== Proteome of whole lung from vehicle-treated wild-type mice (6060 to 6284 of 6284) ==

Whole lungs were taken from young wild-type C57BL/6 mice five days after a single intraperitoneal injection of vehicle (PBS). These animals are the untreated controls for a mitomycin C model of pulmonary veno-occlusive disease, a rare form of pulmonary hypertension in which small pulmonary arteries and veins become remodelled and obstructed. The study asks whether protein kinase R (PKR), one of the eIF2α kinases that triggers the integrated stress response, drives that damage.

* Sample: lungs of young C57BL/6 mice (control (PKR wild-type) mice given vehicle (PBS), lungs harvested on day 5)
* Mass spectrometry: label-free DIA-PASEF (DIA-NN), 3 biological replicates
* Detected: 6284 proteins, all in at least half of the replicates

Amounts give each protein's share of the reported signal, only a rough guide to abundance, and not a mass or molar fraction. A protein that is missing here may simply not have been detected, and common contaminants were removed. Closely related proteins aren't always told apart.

Ctnnd2 (Catenin delta-2) [O35927]: 7.5 ppm; Cyp3a13 (Cytochrome P450 3A13) [Q64464]: 7.5 ppm; Hsd17b7 (3-keto-steroid reductase/17-beta-hydroxysteroid dehydrogenase 7) [O88736]: 7.5 ppm; Tut4 (Terminal uridylyltransferase 4) [B2RX14]: 7.5 ppm; Misp (Mitotic interactor and substrate of PLK1) [Q9D279]: 7.5 ppm; Slc20a2 (Sodium-dependent phosphate transporter 2) [Q80UP8]: 7.5 ppm; Phka2 (Phosphorylase b kinase regulatory subunit alpha, liver isoform) [Q8BWJ3]: 7.5 ppm; Cflar (CASP8 and FADD-like apoptosis regulator) [O35732]: 7.4 ppm; Rin1 (Ras and Rab interactor 1) [Q921Q7]: 7.4 ppm; Mideas (Mitotic deacetylase associated SANT domain protein) [E9Q2I4]: 7.4 ppm; Dnajb12 (DnaJ homolog subfamily B member 12) [Q9QYI4]: 7.4 ppm; Rassf7 (Ras association domain-containing protein 7) [Q9DD19]: 7.4 ppm; Lrrc14 (Leucine-rich repeat-containing protein 14) [Q8VC16]: 7.3 ppm; Senp3 (Sentrin-specific protease 3) [Q9EP97]: 7.3 ppm; Tada2b (Transcriptional adaptor 2B) [D3YW26]: 7.2 ppm; Ulk3 (Serine/threonine-protein kinase ULK3) [Q3U3Q1]: 7.2 ppm; Ly9 (T-lymphocyte surface antigen Ly-9) [Q01965]: 7.2 ppm; Mthfs (5-formyltetrahydrofolate cyclo-ligase) [Q9D110]: 7.2 ppm; Hps5 (BLOC-2 complex member HPS5) [P59438]: 7.2 ppm; Slc44a3 (Choline transporter-like protein 3) [Q921V7]: 7.2 ppm; Muc4 (Mucin-4) [Q8JZM8]: 7.2 ppm; Wipi1 (WD repeat domain phosphoinositide-interacting protein 1) [Q8R3E3]: 7.2 ppm; Basp1 (Brain acid soluble protein 1) [Q91XV3]: 7.2 ppm; Mrpl38 (Large ribosomal subunit protein mL38) [Q8K2M0]: 7.1 ppm; Sntg2 (Gamma-2-syntrophin) [Q925E0]: 7.1 ppm; Ubash3b (Ubiquitin-associated and SH3 domain-containing protein B) [Q8BGG7]: 7.1 ppm; Edem3 (ER degradation-enhancing alpha-mannosidase-like protein 3) [Q2HXL6]: 7.1 ppm; Pex1 (Peroxisomal ATPase PEX1) [Q5BL07]: 7.1 ppm; Pde8b (High affinity cAMP-specific and IBMX-insensitive 3',5'-cyclic phosphodiesterase 8B) [E9Q4S1]: 7 ppm.
Camlg (Guided entry of tail-anchored proteins factor CAMLG) [P49070]: 7 ppm; Bfar (Bifunctional apoptosis regulator) [Q8R079]: 7 ppm; Slc30a1 (Proton-coupled zinc antiporter SLC30A1) [Q60738]: 7 ppm; Ints14 (Integrator complex subunit 14) [Q8R3P6]: 7 ppm; Dnmt3a (DNA (cytosine-5)-methyltransferase 3A) [O88508]: 7 ppm; Prkag2 (5'-AMP-activated protein kinase subunit gamma-2) [Q91WG5]: 7 ppm; Abcd4 (Lysosomal cobalamin transporter ABCD4) [O89016]: 6.9 ppm; Pram1 (PML-RARA-regulated adapter molecule 1) [Q6BCL1]: 6.9 ppm; Rab43 (Ras-related protein Rab-43) [Q8CG50]: 6.9 ppm; Ect2l (Epithelial cell transforming sequence 2 oncogene-like) [A0A140LIP2]: 6.9 ppm; Mid2 (Probable E3 ubiquitin-protein ligase MID2) [Q9QUS6]: 6.8 ppm; Gamt (Guanidinoacetate N-methyltransferase) [O35969]: 6.8 ppm; Sik2 (Serine/threonine-protein kinase SIK2) [Q8CFH6]: 6.8 ppm; Bend7 (BEN domain-containing protein 7) [Q8BSV3]: 6.8 ppm; H2-T23 (H-2 class I histocompatibility antigen, D-37 alpha chain) [P06339]: 6.8 ppm; Rftn1 (Raftlin) [Q6A0D4]: 6.8 ppm; Ap4e1 (AP-4 complex subunit epsilon-1) [Q80V94]: 6.7 ppm; Herc2 (E3 ubiquitin-protein ligase HERC2) [Q4U2R1]: 6.7 ppm; Gprin3 (G protein-regulated inducer of neurite outgrowth 3) [Q8BWS5]: 6.7 ppm; Xirp1 (Xin actin-binding repeat-containing protein 1) [O70373]: 6.7 ppm; Mb21d2 (Nucleotidyltransferase MB21D2) [Q8C525]: 6.6 ppm; Rpusd3 (Mitochondrial mRNA pseudouridine synthase Rpusd3) [Q14AI6]: 6.6 ppm; Mthfr (Methylenetetrahydrofolate reductase (NADPH)) [Q9WU20]: 6.6 ppm; Osmr (Oncostatin-M-specific receptor subunit beta) [O70458]: 6.6 ppm; Wipf3 (WAS/WASL-interacting protein family member 3) [P0C7L0]: 6.6 ppm; Dync2li1 (Cytoplasmic dynein 2 light intermediate chain 1) [Q8K0T2]: 6.6 ppm; Setd2 (Histone-lysine N-methyltransferase SETD2) [E9Q5F9]: 6.5 ppm; C5ar1 (C5a anaphylatoxin chemotactic receptor 1) [P30993]: 6.5 ppm; Abcc4 (ATP-binding cassette sub-family C member 4) [E9Q236]: 6.5 ppm.
Med10 (Mediator of RNA polymerase II transcription subunit 10) [Q9CXU0]: 6.5 ppm; Rbbp6 (E3 ubiquitin-protein ligase RBBP6) [P97868]: 6.5 ppm; Lats2 (Serine/threonine-protein kinase LATS2) [Q7TSJ6]: 6.5 ppm; Gimap5/Gimap3 (GTPase IMAP family member 5) [Q8BWF2]: 6.5 ppm; Pex6 (Peroxisomal ATPase PEX6) [Q99LC9]: 6.5 ppm; Tcf25 (Ribosome quality control complex subunit TCF25) [Q8R3L2]: 6.4 ppm; Usp40 (Ubiquitin carboxyl-terminal hydrolase 40) [Q8BWR4]: 6.4 ppm; Sdc1 (Syndecan-1) [P18828]: 6.4 ppm; Ngdn (Neuroguidin) [Q9DB96]: 6.4 ppm; Tm7sf3 (Transmembrane 7 superfamily member 3) [Q9CRG1]: 6.4 ppm; Eya3 (Protein phosphatase EYA3) [P97480]: 6.3 ppm; Znf787 (Zinc finger protein 787) [Q8BIF9]: 6.3 ppm; Ddb2 (DNA damage-binding protein 2) [Q99J79]: 6.3 ppm; Vangl1 (Vang-like protein 1) [Q80Z96]: 6.3 ppm; Krit1 (Krev interaction trapped protein 1) [Q6S5J6]: 6.3 ppm; Ankrd50 (Ankyrin repeat domain 50) [A6H6J9]: 6.2 ppm; Rtn2 (Reticulon-2) [O70622]: 6.2 ppm; Maea (E3 ubiquitin-protein transferase MAEA) [Q4VC33]: 6.2 ppm; Otud3 (OTU domain-containing protein 3) [B1AZ99]: 6.2 ppm; Prpf40b (Pre-mRNA-processing factor 40 homolog B) [Q80W14]: 6.2 ppm; Angel2 (Protein angel homolog 2) [Q8K1C0]: 6.2 ppm; Plekhg3 (Pleckstrin homology domain-containing family G member 3) [Q4VAC9]: 6.1 ppm; Atg12 (Ubiquitin-like protein ATG12) [Q9CQY1]: 6.1 ppm; Arhgef10l (Rho guanine nucleotide exchange factor 10-like protein) [A2AWP8]: 6.1 ppm; Cdk1 (Cyclin-dependent kinase 1) [P11440]: 6.1 ppm; Angpt4 (Angiopoietin-4) [Q9WVH6]: 6.1 ppm; Dnajc1 (DnaJ homolog subfamily C member 1) [Q61712]: 6.1 ppm; Ccdc61 (Centrosomal protein CCDC61) [Q3UJV1]: 6.1 ppm; Kdm6a/Uty (Lysine-specific demethylase 6A) [O70546]: 6.1 ppm.
Abca5 (Cholesterol transporter ABCA5) [Q8K448]: 6 ppm; Arhgef3 (Rho guanine nucleotide exchange factor 3) [Q91X46]: 6 ppm; Rhot2 (Mitochondrial Rho GTPase 2) [Q8JZN7]: 6 ppm; Msl1 (Male-specific lethal 1 homolog) [Q6PDM1]: 6 ppm; Angptl8 (Angiopoietin-like protein 8) [Q8R1L8]: 6 ppm; Sms (Spermine synthase) [P97355]: 6 ppm; Spn (Leukosialin) [P15702]: 6 ppm; Gja1 (Gap junction alpha-1 protein) [P23242]: 5.9 ppm; Lats1 (Serine/threonine-protein kinase LATS1) [Q8BYR2]: 5.9 ppm; Rapgef1 (Rap guanine nucleotide exchange factor (GEF) 1) [A0A5F8MPI9]: 5.9 ppm; Adam9 (Disintegrin and metalloproteinase domain-containing protein 9) [Q61072]: 5.9 ppm; Erbb2 (Receptor tyrosine-protein kinase erbB-2) [P70424]: 5.9 ppm; Ddx49 (Probable ATP-dependent RNA helicase DDX49) [Q4FZF3]: 5.9 ppm; Prorp (Mitochondrial ribonuclease P catalytic subunit) [Q8JZY4]: 5.9 ppm; Wdr33 (pre-mRNA 3' end processing protein WDR33) [Q8K4P0]: 5.9 ppm; Tubgcp5 (Gamma-tubulin complex component 5) [Q8BKN5]: 5.8 ppm; Tlr2 (Toll-like receptor 2) [Q9QUN7]: 5.8 ppm; Cnksr3 (Connector enhancer of kinase suppressor of ras 3) [Q8BMA3]: 5.8 ppm; Samd10 (Sterile alpha motif domain-containing protein 10) [Q7TST3]: 5.8 ppm; Abcc9 (ATP-binding cassette sub-family C member 9) [P70170]: 5.8 ppm; Phlda3 (Pleckstrin homology-like domain family A member 3) [Q9WV95]: 5.7 ppm; Tada3 (Transcriptional adapter 3) [Q8R0L9]: 5.7 ppm; Hic1 (Hypermethylated in cancer 1 protein) [Q9R1Y5]: 5.7 ppm; Nol11 (Nucleolar protein 11) [Q8BJW5]: 5.7 ppm; Bltp2 (Bridge-like lipid transfer protein family member 2) [Q5SYL3]: 5.6 ppm; Ints10 (Integrator complex subunit 10) [Q8K2A7]: 5.6 ppm; Vrk2 (Serine/threonine-protein kinase VRK2) [Q8BN21]: 5.6 ppm; Cfap298 (Cilia- and flagella-associated protein 298) [Q8BL95]: 5.5 ppm; Usf1 (Upstream stimulatory factor 1) [Q61069]: 5.5 ppm.
Focad (Focadhesin) [A2AKG8]: 5.5 ppm; Chil4 (Chitinase-like protein 4) [Q91Z98]: 5.4 ppm; Zfand2b (AN1-type zinc finger protein 2B) [Q91X58]: 5.4 ppm; Atp11a (Phospholipid-transporting ATPase IH) [P98197]: 5.4 ppm; Ppp4r3b (Serine/threonine-protein phosphatase 4 regulatory subunit 3B) [Q922R5]: 5.4 ppm; Cimap1b (Ciliary microtubule associated protein 1B) [Q5M8M2]: 5.4 ppm; Gosr1 (Golgi SNAP receptor complex member 1) [O88630]: 5.4 ppm; Kmt2b (Histone-lysine N-methyltransferase 2B) [O08550]: 5.3 ppm; N4bp2l2 (NEDD4-binding protein 2-like 2) [Q8JZS6]: 5.3 ppm; Madd (MAP kinase-activating death domain protein) [Q80U28]: 5.3 ppm; Usp48 (Ubiquitin carboxyl-terminal hydrolase 48) [Q3V0C5]: 5.3 ppm; Ttc8 (Tetratricopeptide repeat protein 8) [Q8VD72]: 5.2 ppm; Selenos (Selenoprotein S) [Q9BCZ4]: 5.2 ppm; Gfod2 (Glucose-fructose oxidoreductase domain-containing protein 2) [Q9CYH5]: 5.2 ppm; Arhgap8 (Rho GTPase-activating protein 8) [Q9CXP4]: 5.2 ppm; Herc1 (HECT and RLD domain containing E3 ubiquitin protein ligase family member 1) [E9PZP8]: 5.2 ppm; Crtap (Cartilage-associated protein) [Q9CYD3]: 5.2 ppm; Ankib1 (Ankyrin repeat and IBR domain-containing protein 1) [Q6ZPS6]: 5.1 ppm; Exosc3 (Exosome complex component RRP40) [Q7TQK4]: 5.1 ppm; Ppp1r3f (Protein phosphatase 1 regulatory subunit 3F) [Q9JIG4]: 5.1 ppm; Sfxn2 (Sideroflexin-2) [Q925N2]: 5 ppm; Prkdc (DNA-dependent protein kinase catalytic subunit) [P97313]: 5 ppm; Tchp (Trichoplein keratin filament-binding protein) [Q3TVW5]: 5 ppm; Ythdc2 (3'-5' RNA helicase YTHDC2) [B2RR83]: 5 ppm; Atad2 (ATPase family AAA domain-containing protein 2) [Q8CDM1]: 5 ppm; Smc5 (Structural maintenance of chromosomes protein 5) [Q8CG46]: 4.9 ppm; Ccnt2 (Cyclin-T2) [Q7TQK0]: 4.9 ppm; Ncoa7 (Nuclear receptor coactivator 7) [Q6DFV7]: 4.9 ppm; Rbm45 (RNA-binding protein 45) [Q8BHN5]: 4.9 ppm.
Unc5b (Netrin receptor UNC5B) [Q8K1S3]: 4.9 ppm; Abcb8 (Mitochondrial potassium channel ATP-binding subunit) [Q9CXJ4]: 4.9 ppm; Pycr1 (Pyrroline-5-carboxylate reductase 1, mitochondrial) [Q922W5]: 4.8 ppm; Rfx1 (MHC class II regulatory factor RFX1) [P48377]: 4.7 ppm; Sra1 (Steroid receptor RNA activator 1) [Q80VJ2]: 4.7 ppm; Fbxo42 (F-box only protein 42) [Q6PDJ6]: 4.7 ppm; Dvl2 (Segment polarity protein dishevelled homolog DVL-2) [Q60838]: 4.7 ppm; Abhd17c (Alpha/beta hydrolase domain-containing protein 17C) [Q8VCV1]: 4.7 ppm; Pnpla7 (Patatin-like phospholipase domain-containing protein 7) [A2AJ88]: 4.7 ppm; Rasa2 (Ras GTPase-activating protein 2) [P58069]: 4.7 ppm; Tsen54 (tRNA-splicing endonuclease subunit Sen54) [Q8C2A2]: 4.7 ppm; Tinag (Tubulo-interstitial nephritis antigen) [Q9WUR0]: 4.6 ppm; Gulp1 (PTB domain-containing engulfment adapter protein 1) [Q8K2A1]: 4.6 ppm; Kidins220 (Kinase D-interacting substrate 220) [E9Q9B7]: 4.6 ppm; Rif1 (Telomere-associated protein RIF1) [Q6PR54]: 4.5 ppm; Wars2 (Tryptophan--tRNA ligase, mitochondrial) [Q9CYK1]: 4.5 ppm; Coil (Coilin) [Q5SU73]: 4.5 ppm; Gtpbp8 (GTP-binding protein 8) [Q9CY28]: 4.5 ppm; Nrcam (Neuronal cell adhesion molecule) [Q810U4]: 4.5 ppm; Saxo4 (Stabilizer of axonemal microtubules 4) [Q148A4]: 4.5 ppm; Fbxo2 (F-box only protein 2) [Q80UW2]: 4.4 ppm; Nfatc1 (Nuclear factor of activated T-cells, cytoplasmic 1) [O88942]: 4.4 ppm; Rpusd2 (Pseudouridylate synthase RPUSD2) [Q149F1]: 4.4 ppm; Mdn1 (Midasin) [J3QMC5]: 4.4 ppm; Rsbn1 (Lysine-specific demethylase 9) [Q80T69]: 4.3 ppm; Tiam1 (Rho guanine nucleotide exchange factor TIAM1) [Q60610]: 4.3 ppm; Agap2 (Arf-GAP with GTPase, ANK repeat and PH domain-containing protein 2) [Q3UHD9]: 4.3 ppm; Anapc13 (Anaphase-promoting complex subunit 13) [Q8R034]: 4.3 ppm; Miga1 (Mitoguardin 1) [Q4QQM5]: 4.2 ppm.
Paxip1 (PAX-interacting protein 1) [Q6NZQ4]: 4.2 ppm; Shb (SH2 domain-containing adapter protein B) [Q6PD21]: 4.2 ppm; Rrp1b (Ribosomal RNA processing protein 1 homolog B) [Q91YK2]: 4.1 ppm; Il36g (Interleukin-36 gamma) [Q8R460]: 4.1 ppm; Cpt1c (Palmitoyl thioesterase CPT1C) [Q8BGD5]: 4.1 ppm; Tmem143 (Transmembrane protein 143) [Q8VD26]: 4.1 ppm; Slc25a32 (Solute carrier family 25 member 32) [Q8BMG8]: 4.1 ppm; Usp54 (Ubiquitin carboxyl-terminal hydrolase 54) [Q8BL06]: 4 ppm; Kdm5a (Lysine-specific demethylase 5A) [Q3UXZ9]: 4 ppm; Hspbap1 (HSPB1-associated protein 1) [Q8BK58]: 4 ppm; Trappc5 (Trafficking protein particle complex subunit 5) [Q9CQA1]: 3.9 ppm; Fchsd2 (F-BAR and double SH3 domains protein 2) [Q3USJ8]: 3.9 ppm; Dnah3 (Dynein axonemal heavy chain 3) [Q8BW94]: 3.9 ppm; Polr3b (DNA-directed RNA polymerase III subunit RPC2) [P59470]: 3.9 ppm; Chd1 (Chromodomain-helicase-DNA-binding protein 1) [P40201]: 3.9 ppm; Ankmy2 (Ankyrin repeat and MYND domain-containing protein 2) [Q3TPE9]: 3.8 ppm; Tmem164 (Transmembrane protein 164) [Q6PHN7]: 3.8 ppm; Retsat (All-trans-retinol 13,14-reductase) [Q64FW2]: 3.8 ppm; Ttyh3 (Protein tweety homolog 3) [Q6P5F7]: 3.7 ppm; Lrrc32 (Transforming growth factor beta activator LRRC32) [G3XA59]: 3.7 ppm; Enpp6 (Glycerophosphocholine cholinephosphodiesterase ENPP6) [Q8BGN3]: 3.7 ppm; Ppil3 (Peptidyl-prolyl cis-trans isomerase-like 3) [Q9D6L8]: 3.5 ppm; Klhdc7a (Kelch domain-containing protein 7A) [A2APT9]: 3.5 ppm; Ltv1 (Protein LTV1 homolog) [Q6NSQ7]: 3.5 ppm; Plcb2 (1-phosphatidylinositol 4,5-bisphosphate phosphodiesterase beta-2) [A3KGF7]: 3.4 ppm; Il2rg (Cytokine receptor common subunit gamma) [P34902]: 3.4 ppm; Lnx2 (Ligand of Numb protein X 2) [Q91XL2]: 3.3 ppm; Rnf6 (E3 ubiquitin-protein ligase RNF6) [Q9DBU5]: 3.3 ppm; Xrcc4 (DNA repair protein XRCC4) [Q924T3]: 3.3 ppm.
Cblb (E3 ubiquitin-protein ligase CBL-B) [Q3TTA7]: 3.3 ppm; Il18r1 (Interleukin-18 receptor 1) [Q61098]: 3.2 ppm; Dph1 (2-(3-amino-3-carboxypropyl)histidine synthase subunit 1) [Q5NCQ5]: 3.1 ppm; Rfc3 (Replication factor C subunit 3) [Q8R323]: 3 ppm; Fcgr2 (Low affinity immunoglobulin gamma Fc region receptor II) [P08101]: 3 ppm; Zfyve26 (Zinc finger FYVE domain-containing protein 26) [Q5DU37]: 2.9 ppm; Fyb1 (FYN-binding protein 1) [O35601]: 2.9 ppm; Ppip5k1 (Inositol hexakisphosphate and diphosphoinositol-pentakisphosphate kinase 1) [A2ARP1]: 2.8 ppm; Met (Hepatocyte growth factor receptor) [P16056]: 2.7 ppm; Cul9 (Cullin-9) [Q80TT8]: 2.7 ppm; Wdfy2 (WD repeat and FYVE domain-containing protein 2) [Q8BUB4]: 2.7 ppm; Per1 (Period circadian protein homolog 1) [O35973]: 2.6 ppm; Tpcn1 (Two pore calcium channel protein 1) [Q9EQJ0]: 2.6 ppm; Ric1 (Guanine nucleotide exchange factor subunit RIC1) [Q69ZJ7]: 2.4 ppm; Csf1r (Macrophage colony-stimulating factor 1 receptor) [P09581]: 2.2 ppm; Anks3 (Ankyrin repeat and SAM domain-containing protein 3) [Q9CZK6]: 2.1 ppm; Ttc17 (Tetratricopeptide repeat protein 17) [E9PVB5]: 1.8 ppm; Rab3ip (Rab-3A-interacting protein) [Q68EF0]: 1.7 ppm; Acap1 (Arf-GAP with coiled-coil, ANK repeat and PH domain-containing protein 1) [Q8K2H4]: 1.6 ppm; Kansl3 (KAT8 regulatory NSL complex subunit 3) [A2RSY1]: 1.6 ppm; Emilin2 (EMILIN-2) [Q8K482]: 1.6 ppm; Frs2 (Fibroblast growth factor receptor substrate 2) [Q8C180]: 1.1 ppm.